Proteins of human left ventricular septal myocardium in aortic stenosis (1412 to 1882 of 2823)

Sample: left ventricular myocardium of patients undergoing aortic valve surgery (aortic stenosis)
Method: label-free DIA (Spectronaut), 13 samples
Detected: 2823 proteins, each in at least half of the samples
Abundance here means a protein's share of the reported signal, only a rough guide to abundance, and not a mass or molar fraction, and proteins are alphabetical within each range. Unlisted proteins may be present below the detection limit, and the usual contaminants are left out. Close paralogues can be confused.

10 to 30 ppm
A2M, Alpha-2-macroglobulin
A2ML1, Alpha-2-macroglobulin-like protein 1
ABCB10, ATP-binding cassette sub-family B member 10, mitochondrial
ABCB8, Mitochondrial potassium channel ATP-binding subunit
ABCF3, ATP-binding cassette sub-family F member 3
ACAA1, 3-ketoacyl-CoA thiolase, peroxisomal
ACIN1, Apoptotic chromatin condensation inducer in the nucleus
ACOT11, Acyl-coenzyme A thioesterase 11
ACOT8, Acyl-coenzyme A thioesterase 8
ACP1, Low molecular weight phosphotyrosine protein phosphatase
ACP6, Lysophosphatidic acid phosphatase type 6
ACSF2, Medium-chain acyl-CoA ligase ACSF2, mitochondrial
ACSL4, Long-chain-fatty-acid--CoA ligase 4
ACSS2, Acetyl-coenzyme A synthetase, cytoplasmic
ACSS3, Acyl-CoA synthetase short-chain family member 3, mitochondrial
ADAMTSL5, ADAMTS-like protein 5
ADD3, Gamma-adducin
AFG1L, AFG1-like ATPase
AGK, Acylglycerol kinase, mitochondrial
AGT, Angiotensinogen
AHCYL1, S-adenosylhomocysteine hydrolase-like protein 1
ALDH1A1, Aldehyde dehydrogenase 1A1
ALDH3A2, Aldehyde dehydrogenase family 3 member A2
ALKBH7, Alpha-ketoglutarate-dependent dioxygenase alkB homolog 7, mitochondrial
ALYREF, THO complex subunit 4
ANP32A, Acidic leucine-rich nuclear phosphoprotein 32 family member A
AP2A1, AP-2 complex subunit alpha-1
AP2A2, AP-2 complex subunit alpha-2
APEX1, DNA repair nuclease/redox regulator APEX1
ARHGDIB, Rho GDP-dissociation inhibitor 2
ARMC1, Armadillo repeat-containing protein 1
ARPC1A, Actin-related protein 2/3 complex subunit 1A
ARPC5, Actin-related protein 2/3 complex subunit 5
ARPC5L, Actin-related protein 2/3 complex subunit 5-like protein
ARSB, Arylsulfatase B
ART3, Ecto-ADP-ribosyltransferase 3
AS3MT, Arsenite methyltransferase
ASPH, Aspartyl/asparaginyl beta-hydroxylase
ATIC, Bifunctional purine biosynthesis protein ATIC
ATP1A1, Sodium/potassium-transporting ATPase subunit alpha-1
ATP6V1B2, V-type proton ATPase subunit B, brain isoform
BAK1, Bcl-2 homologous antagonist/killer
BANF1, Barrier-to-autointegration factor
BCL2L1, Bcl-2-like protein 1
BPHL, Serine hydrolase BPHL
BPNT1, 3'(2'),5'-bisphosphate nucleotidase 1
C2, Complement C2
C6, Complement component C6
C6orf136, Uncharacterized protein C6orf136
C7, Complement component C7
CA2, Carbonic anhydrase 2
CAB39, Calcium-binding protein 39
CACNA2D1, Voltage-dependent calcium channel subunit alpha-2/delta-1
CAMK2A, Calcium/calmodulin-dependent protein kinase type II subunit alpha
CAMK2D, Calcium/calmodulin-dependent protein kinase type II subunit delta
CAND2, Cullin-associated NEDD8-dissociated protein 2
CAPZA1, F-actin-capping protein subunit alpha-1
CBX3, Chromobox protein homolog 3
CCDC51, Mitochondrial potassium channel
CCDC80, Coiled-coil domain-containing protein 80
CCT2, T-complex protein 1 subunit beta
CCT6A, T-complex protein 1 subunit zeta
CD109, CD109 antigen
CD34, Hematopoietic progenitor cell antigen CD34
CDC42EP4, Cdc42 effector protein 4
CFD, Complement factor D
CFL1, Cofilin-1
CHCHD4, Mitochondrial intermembrane space import and assembly protein 40
CHP1, Calcineurin B homologous protein 1
CLIC6, Chloride intracellular channel protein 6
CLPB, Mitochondrial disaggregase
CLPP, ATP-dependent Clp protease proteolytic subunit, mitochondrial
CMAS, N-acylneuraminate cytidylyltransferase
CNN1, Calponin-1
CNPY2, Protein canopy homolog 2
COASY, Bifunctional coenzyme A synthase
COL8A1, Collagen alpha-1(VIII) chain
COLGALT1, Procollagen galactosyltransferase 1
COPS3, COP9 signalosome complex subunit 3
COPS5, COP9 signalosome complex subunit 5
COQ10B, Coenzyme Q-binding protein COQ10 homolog B, mitochondrial
CORO1A, Coronin-1A
CP, Ceruloplasmin
CPN2, Carboxypeptidase N subunit 2
CPNE1, Copine-1
CPSF6, Cleavage and polyadenylation specificity factor subunit 6
CPT1A, Carnitine O-palmitoyltransferase 1, liver isoform
CPTP, Ceramide-1-phosphate transfer protein
CSDC2, Cold shock domain-containing protein C2
CSDE1, Cold shock domain-containing protein E1
CSPG4, Chondroitin sulfate proteoglycan 4
CSRP2, Cysteine and glycine-rich protein 2
CST3, Cystatin-C
CSTF2, Cleavage stimulation factor subunit 2
CTNND1, Catenin delta-1
CUTC, Copper homeostasis protein cutC homolog
DAZAP1, DAZ-associated protein 1
DCAF7, DDB1- and CUL4-associated factor 7
DCPS, m7GpppX diphosphatase
DCTN1, Dynactin subunit 1
DDAH1, N(G),N(G)-dimethylarginine dimethylaminohydrolase 1
DDAH2, Putative hydrolase DDAH2
DDO, D-aspartate oxidase
DDX17, Probable ATP-dependent RNA helicase DDX17
DDX19A/DDX19B, ATP-dependent RNA helicase DDX19A
DDX3X, ATP-dependent RNA helicase DDX3X
DGUOK, Deoxyguanosine kinase, mitochondrial
DHRS4, Dehydrogenase/reductase SDR family member 4
DHX9, ATP-dependent RNA helicase A
DMKN, Dermokine
DMTN, Dematin
DNAJB2, DnaJ homolog subfamily B member 2
DPM1, Dolichol-phosphate mannosyltransferase subunit 1
DPP4, Dipeptidyl peptidase 4
DRG2, Developmentally-regulated GTP-binding protein 2
DTD1, D-aminoacyl-tRNA deacylase 1
EARS2, Nondiscriminating glutamyl-tRNA synthetase EARS2, mitochondrial
ECHDC1, Ethylmalonyl-CoA decarboxylase
ECSIT, Evolutionarily conserved signaling intermediate in Toll pathway, mitochondrial
EEF1E1, Eukaryotic translation elongation factor 1 epsilon-1
EFHD2, EF-hand domain-containing protein D2
EIF2S3, Eukaryotic translation initiation factor 2 subunit 3
EIF3CL/EIF3C, Eukaryotic translation initiation factor 3 subunit C-like protein
EIF3D, Eukaryotic translation initiation factor 3 subunit D
EIF3G, Eukaryotic translation initiation factor 3 subunit G
EIF3M, Eukaryotic translation initiation factor 3 subunit M
EIF4A3, Eukaryotic initiation factor 4A-III
EIF4E, Eukaryotic translation initiation factor 4E
EIF6, Eukaryotic translation initiation factor 6
ELAVL1, ELAV-like protein 1
ELOC, Elongin-C
EMC1, ER membrane protein complex subunit 1
EMC10, ER membrane protein complex subunit 10
EMC2, ER membrane protein complex subunit 2
ENAH, Protein enabled homolog
ENDOG, Endonuclease G, mitochondrial
ENG, Endoglin
EPB42, Protein 4.2
EPHX2, Bifunctional epoxide hydrolase 2
ERAP1, Endoplasmic reticulum aminopeptidase 1
ERO1A, ERO1-like protein alpha
ERP44, Endoplasmic reticulum resident protein 44
ESAM, Endothelial cell-selective adhesion molecule
ESYT1, Extended synaptotagmin-1
ETF1, Eukaryotic peptide chain release factor subunit 1
F12, Coagulation factor XII
F2, Prothrombin
FAF2, FAS-associated factor 2
FGG, Fibrinogen gamma chain
FLOT1, Flotillin-1
FN3KRP, Ketosamine-3-kinase
FNTA, Protein farnesyltransferase/geranylgeranyltransferase type-1 subunit alpha
FSD2, Fibronectin type III and SPRY domain-containing protein 2
G3BP1, Ras GTPase-activating protein-binding protein 1
GALK1, Galactokinase
GALT, Galactose-1-phosphate uridylyltransferase
GARS1, Glycine--tRNA ligase
GATM, Glycine amidinotransferase, mitochondrial
GBE1, 1,4-alpha-glucan-branching enzyme
GCAT, 2-amino-3-ketobutyrate coenzyme A ligase, mitochondrial
GFER, FAD-linked sulfhydryl oxidase ALR
GGT5, Glutathione hydrolase 5 proenzyme
GK, Glycerol kinase
GMPPB, Mannose-1-phosphate guanylyltransferase catalytic subunit beta
GPD2, Glycerol-3-phosphate dehydrogenase, mitochondrial
GPS1, COP9 signalosome complex subunit 1
GSK3B, Glycogen synthase kinase-3 beta
GSPT1, Eukaryotic peptide chain release factor GTP-binding subunit ERF3A
GSTT2/GSTT2B, Glutathione S-transferase theta-2
GUSB, Beta-glucuronidase
GYPA, Glycophorin-A
H6PD, GDH/6PGL endoplasmic bifunctional protein
HAPLN3, Hyaluronan and proteoglycan link protein 3
HDDC2, 5'-deoxynucleotidase HDDC2
HEBP1, Heme-binding protein 1
HEXB, Beta-hexosaminidase subunit beta
HLA-C, HLA class I histocompatibility antigen, C alpha chain
HLA-DRA, HLA class II histocompatibility antigen, DR alpha chain
HMGB1, High mobility group protein B1
HMGCL, Hydroxymethylglutaryl-CoA lyase, mitochondrial
HNRNPR, Heterogeneous nuclear ribonucleoprotein R
HNRNPUL2, Heterogeneous nuclear ribonucleoprotein U-like protein 2
HPRT1, Hypoxanthine-guanine phosphoribosyltransferase
HSPA12A, Heat shock 70 kDa protein 12A
HSPBP1, Hsp70-binding protein 1
IAH1, Isoamyl acetate-hydrolyzing esterase 1 homolog
ICAM1, Intercellular adhesion molecule 1
IDE, Insulin-degrading enzyme
IGFALS, Insulin-like growth factor-binding protein complex acid labile subunit
IGKV4-1, Immunoglobulin kappa variable 4-1
IMPA1, Inositol monophosphatase 1
IPO5, Importin-5
IRGQ, Immunity-related GTPase family Q protein
ITGA6, Integrin alpha-6
ITIH4, Inter-alpha-trypsin inhibitor heavy chain H4
KHSRP, Far upstream element-binding protein 2
KIF5B, Kinesin-1 heavy chain
KLC2, Kinesin light chain 2
KLHL31, Kelch-like protein 31
KPNA4, Importin subunit alpha-3
KPNA6, Importin subunit alpha-7
KRT18, Keratin, type I cytoskeletal 18
LACTB2, Endoribonuclease LACTB2
LAMA3, Laminin subunit alpha-3
LARP1, La-related protein 1
LEMD2, LEM domain-containing protein 2
LMNB1, Lamin-B1
LNPK, Endoplasmic reticulum junction formation protein lunapark
LPIN1, Phosphatidate phosphatase LPIN1
LPL, Lipoprotein lipase
LPP, Lipoma-preferred partner
LRP1, Prolow-density lipoprotein receptor-related protein 1
LRRC14B, Leucine-rich repeat-containing protein 14B
LRRC17, Leucine-rich repeat-containing protein 17
LSS, Lanosterol synthase
LTF, Lactotransferrin
LUC7L2, Putative RNA-binding protein Luc7-like 2
MAGOH/MAGOHB, Protein mago nashi homolog
MAGT1, Dolichyl-diphosphooligosaccharide--protein glycosyltransferase subunit MAGT1
MAN2B2, Epididymis-specific alpha-mannosidase
MAPK14, Mitogen-activated protein kinase 14
MAPKAPK3, MAP kinase-activated protein kinase 3
MARS1, Methionine--tRNA ligase, cytoplasmic
MAT2B, Methionine adenosyltransferase 2 subunit beta
ME1, NADP-dependent malic enzyme
MECP2, Methyl-CpG-binding protein 2
MESD, LRP chaperone MESD
MLIP, Muscular LMNA-interacting protein
MMAA, Methylmalonic aciduria type A protein, mitochondrial
MOB1B/MOB1A, MOB kinase activator 1B
MPO, Myeloperoxidase
MRPL2, Large ribosomal subunit protein uL2m
MRPL37, Large ribosomal subunit protein mL37
MRPL39, Large ribosomal subunit protein mL39
MRPL45, Large ribosomal subunit protein mL45
MRPL46, Large ribosomal subunit protein mL46
MRPS16, Small ribosomal subunit protein bS16m
MRPS18B, Small ribosomal subunit protein mS40
MRPS22, Small ribosomal subunit protein mS22
MRPS23, Small ribosomal subunit protein mS23
MRPS30, Large ribosomal subunit protein mL65
MRPS35, Small ribosomal subunit protein mS35
MRPS9, Small ribosomal subunit protein uS9m
MSRB2, Methionine-R-sulfoxide reductase B2, mitochondrial
MT-ATP6, ATP synthase F(0) complex subunit a
MT-ND1, NADH-ubiquinone oxidoreductase chain 1
MT-ND4, NADH-ubiquinone oxidoreductase chain 4
MTFP1, Mitochondrial fission process protein 1
MYG1, MYG1 exonuclease
MYLK, Myosin light chain kinase, smooth muscle
MYOC, Myocilin
NAP1L1, Nucleosome assembly protein 1-like 1
NAPG, Gamma-soluble NSF attachment protein
NARS1, Asparagine--tRNA ligase, cytoplasmic
NDRG4, Protein NDRG4
NDUFAF4, NADH dehydrogenase [ubiquinone] 1 alpha subcomplex assembly factor 4
NDUFAF5, Arginine-hydroxylase NDUFAF5, mitochondrial
NDUFB6, NADH dehydrogenase [ubiquinone] 1 beta subcomplex subunit 6
NECTIN2, Nectin-2
NEK7, Serine/threonine-protein kinase Nek7
NENF, Neudesin
NFIX, Nuclear factor 1 X-type
NHLRC2, NHL repeat-containing protein 2
NIT1, Deaminated glutathione amidase
NOMO1, BOS complex subunit NOMO1
NPPA, Natriuretic peptides A
NRP1, Neuropilin-1
NTPCR, Cancer-related nucleoside-triphosphatase
NUBPL, Iron-sulfur cluster transfer protein NUBPL
NUDT21, Cleavage and polyadenylation specificity factor subunit 5
NUTF2, Nuclear transport factor 2
OBSL1, Obscurin-like protein 1
OGDHL, 2-oxoglutarate dehydrogenase-like, mitochondrial
OLA1, Obg-like ATPase 1
OXSM, 3-oxoacyl-[acyl-carrier-protein] synthase, mitochondrial
P4HA1, Prolyl 4-hydroxylase subunit alpha-1
PABPN1, Polyadenylate-binding protein 2
PACSIN2, Protein kinase C and casein kinase substrate in neurons protein 2
PAICS, Bifunctional phosphoribosylaminoimidazole carboxylase/phosphoribosylaminoimidazole succinocarboxamide synthetase
PALMD, Palmdelphin
PAPLN, Papilin
PARK7, Parkinson disease protein 7
PARP1, Poly [ADP-ribose] polymerase 1
PCYT1A, Choline-phosphate cytidylyltransferase A
PDCL3, Phosducin-like protein 3
PDF, Peptide deformylase, mitochondrial
PDLIM2, PDZ and LIM domain protein 2
PDLIM4, PDZ and LIM domain protein 4
PDLIM7, PDZ and LIM domain protein 7
PEPD, Xaa-Pro dipeptidase
PGLYRP2, N-acetylmuramoyl-L-alanine amidase
PHKG1, Phosphorylase b kinase gamma catalytic chain, skeletal muscle/heart isoform
PHPT1, 14 kDa phosphohistidine phosphatase
PHYHD1, Phytanoyl-CoA dioxygenase domain-containing protein 1
PICALM, Phosphatidylinositol-binding clathrin assembly protein
PITPNA, Phosphatidylinositol transfer protein alpha isoform
PLD3, 5'-3' exonuclease PLD3
PLEKHA5, Pleckstrin homology domain-containing family A member 5
PLXDC2, Plexin domain-containing protein 2
PLXNB2, Plexin-B2
PML, Protein PML
PNN, Pinin
PNPT1, Polyribonucleotide nucleotidyltransferase 1, mitochondrial
POFUT1, GDP-fucose protein O-fucosyltransferase 1
POGLUT3, Protein O-glucosyltransferase 3
POLDIP2, Polymerase delta-interacting protein 2
POPDC1, Popeye domain-containing protein 1
POPDC2, Popeye domain-containing protein 2
PPIF, Peptidyl-prolyl cis-trans isomerase F, mitochondrial
PPM1K, Protein phosphatase Mn(2+)-dependent 1K
PPOX, Protoporphyrinogen oxidase
PPP1R14C, Protein phosphatase 1 regulatory subunit 14C
PPP6C, Serine/threonine-protein phosphatase 6 catalytic subunit
PPTC7, Protein phosphatase PTC7 homolog
PRKAA2, 5'-AMP-activated protein kinase catalytic subunit alpha-2
PRKG1, cGMP-dependent protein kinase 1
PRMT1, Protein arginine N-methyltransferase 1
PRMT5, Protein arginine N-methyltransferase 5
PROS1, Vitamin K-dependent protein S
PRXL2A, Peroxiredoxin-like 2A
PSMC1, 26S proteasome regulatory subunit 4
PSMC4, 26S proteasome regulatory subunit 6B
PSMD8, 26S proteasome non-ATPase regulatory subunit 8
PSME1, Proteasome activator complex subunit 1
PSPC1, Paraspeckle component 1
PTK2, Focal adhesion kinase 1
PTMA, Prothymosin alpha
PTPA, Serine/threonine-protein phosphatase 2A activator
PTPMT1, Phosphatidylglycerophosphatase and protein-tyrosine phosphatase 1
PTPN11, Tyrosine-protein phosphatase non-receptor type 11
PUF60, Poly(U)-binding-splicing factor PUF60
PXDN, Peroxidasin homolog
QARS1, Glutamine--tRNA ligase
RAB12, Ras-related protein Rab-12
RAB5A, Ras-related protein Rab-5A
RAB7A, Ras-related protein Rab-7a
RALY, RNA-binding protein Raly
RBP1, Retinol-binding protein 1
RECQL, ATP-dependent DNA helicase Q1
RER1, Protein RER1
RETN, Resistin
RHOG, Rho-related GTP-binding protein RhoG
RPIA, Ribose-5-phosphate isomerase
RPL10, Large ribosomal subunit protein uL16
RPL10A, Large ribosomal subunit protein uL1
RPL11, Large ribosomal subunit protein uL5
RPL23A, Large ribosomal subunit protein uL23
RPL24, Large ribosomal subunit protein eL24
RPL32, Large ribosomal subunit protein eL32
RPS24, Small ribosomal subunit protein eS24
RPS3A, Small ribosomal subunit protein eS1
RTCA, RNA 3'-terminal phosphate cyclase
RTL8C/RTL8A, Retrotransposon Gag-like protein 8C
S100A11, Protein S100-A11
SAA4, Serum amyloid A-4 protein
SARS2, Serine--tRNA ligase, mitochondrial
SART3, Spliceosome associated factor 3, U4/U6 recycling protein
SCARB2, Lysosome membrane protein 2
SCO2, Protein SCO2 homolog, mitochondrial
SEC13, Protein SEC13 homolog
SEC24C, Protein transport protein Sec24C
SEC61B, Protein transport protein Sec61 subunit beta
SEPTIN9, Septin-9
SERPINA6, Corticosteroid-binding globulin
SERPINC1, Antithrombin-III
SERPINF1, Pigment epithelium-derived factor
SERPING1, Plasma protease C1 inhibitor
SET, Protein SET
SF3B2, Splicing factor 3B subunit 2
SF3B3, Splicing factor 3B subunit 3
SFRP1, Secreted frizzled-related protein 1
SGCB, Beta-sarcoglycan
SGCG, Gamma-sarcoglycan
SHMT2, Serine hydroxymethyltransferase, mitochondrial
SIRT2, NAD-dependent protein deacetylase sirtuin-2
SLAIN2, SLAIN motif-containing protein 2
SLC16A1, Monocarboxylate transporter 1
SLC27A1, Long-chain fatty acid transport protein 1
SLC35A4, SLC35A4 upstream open reading frame protein
SLC39A14, Metal cation symporter ZIP14
SLC44A2, Choline transporter-like protein 2
SLC4A1, Band 3 anion transport protein
SMIM8, Small integral membrane protein 8
SMPX, Small muscular protein
SMYD2, N-lysine methyltransferase SMYD2
SNAP29, Synaptosomal-associated protein 29
SND1, Staphylococcal nuclease domain-containing protein 1
SNRPD3, Small nuclear ribonucleoprotein Sm D3
SNX1, Sorting nexin-1
SNX9, Sorting nexin-9
SPEG, Striated muscle preferentially expressed protein kinase
SQOR, Sulfide:quinone oxidoreductase, mitochondrial
SRPX2, Sushi repeat-containing protein SRPX2
SSR1, Translocon-associated protein subunit alpha
SSR4, Translocon-associated protein subunit delta
SSRP1, FACT complex subunit SSRP1
STARD7, StAR-related lipid transfer protein 7, mitochondrial
STAT3, Signal transducer and activator of transcription 3
STBD1, Starch-binding domain-containing protein 1
STUB1, E3 ubiquitin-protein ligase CHIP
STYXL2, Serine/threonine/tyrosine-interacting-like protein 2
SUN2, SUN domain-containing protein 2
SUPV3L1, ATP-dependent RNA helicase SUPV3L1, mitochondrial
SURF1, Surfeit locus protein 1
SURF4, Surfeit locus protein 4
SYNGR2, Synaptogyrin-2
TAF15, TATA-binding protein-associated factor 2N
TBC1D17, TBC1 domain family member 17
TBRG4, FAST kinase domain-containing protein 4
TECRL, Trans-2,3-enoyl-CoA reductase-like
TFRC, Transferrin receptor protein 1
THRAP3, Thyroid hormone receptor-associated protein 3
TIAL1, Nucleolysin TIAR
TIMM10B, Mitochondrial import inner membrane translocase subunit Tim10 B
TIMM23, Mitochondrial import inner membrane translocase subunit Tim23
TJP2, Tight junction protein 2
TMED4, Transmembrane emp24 domain-containing protein 4
TMEM143, Transmembrane protein 143
TMEM205, Transmembrane protein 205
TMEM70, Transmembrane protein 70, mitochondrial
TMPO, Lamina-associated polypeptide 2, isoforms beta/gamma
TMX3, Protein disulfide-isomerase TMX3
TNC, Tenascin
TNPO1, Transportin-1
TOLLIP, Toll-interacting protein
TOMM40, Mitochondrial import receptor subunit TOM40 homolog
TOMM70, Mitochondrial import receptor subunit TOM70
TOR1A, Torsin-1A
TOR1AIP1, Torsin-1A-interacting protein 1
TPP2, Tripeptidyl-peptidase 2
TPRG1L, Tumor protein p63-regulated gene 1-like protein
TRA2A, Transformer-2 protein homolog alpha
TRAPPC3, Trafficking protein particle complex subunit 3
TRAPPC5, Trafficking protein particle complex subunit 5
TRIM55, Tripartite motif-containing protein 55
TRIOBP, TRIO and F-actin-binding protein
TRMT112, Multifunctional methyltransferase subunit TRM112-like protein
TSFM, Elongation factor Ts, mitochondrial
TSG101, Tumor susceptibility gene 101 protein
TSSC4, U5 small nuclear ribonucleoprotein TSSC4
TTC38, Tetratricopeptide repeat protein 38
TXN, Thioredoxin
TXNL1, Thioredoxin-like protein 1
TYMP, Thymidine phosphorylase
UBE2N, Ubiquitin-conjugating enzyme E2 N
UBE2O, (E3-independent) E2 ubiquitin-conjugating enzyme
UBXN4, UBX domain-containing protein 4
UBXN6, UBX domain-containing protein 6
UCHL3, Ubiquitin carboxyl-terminal hydrolase isozyme L3
UGGT1, UDP-glucose:glycoprotein glucosyltransferase 1
UPF1, Regulator of nonsense transcripts 1
UQCC1, Ubiquinol-cytochrome c reductase complex assembly factor 1
UROD, Uroporphyrinogen decarboxylase
USO1, General vesicular transport factor p115
USP5, Ubiquitin carboxyl-terminal hydrolase 5
VAMP2/VAMP3, Vesicle-associated membrane protein 2
VPS26B, Vacuolar protein sorting-associated protein 26B
VPS28, Vacuolar protein sorting-associated protein 28 homolog
VWA1, von Willebrand factor A domain-containing protein 1
VWF, von Willebrand factor
WASF2, Actin-binding protein WASF2
WASHC5, WASH complex subunit 5
WDR13, WD repeat-containing protein 13
WFS1, Wolframin
XPNPEP3, Xaa-Pro aminopeptidase 3
XPO1, Exportin-1
XPO7, Exportin-7
XRCC6, X-ray repair cross-complementing protein 6
YARS1, Tyrosine--tRNA ligase, cytoplasmic
YBX1, Y-box-binding protein 1
ZYX, Zyxin